**PC O-40:11**

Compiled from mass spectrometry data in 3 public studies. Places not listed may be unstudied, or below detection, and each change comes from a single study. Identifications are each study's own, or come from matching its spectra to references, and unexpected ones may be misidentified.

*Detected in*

- blood plasma (Homo sapiens) — 1 study
- brown adipose tissue (Mus musculus) — 1 study
- lung (Mus musculus) — 1 study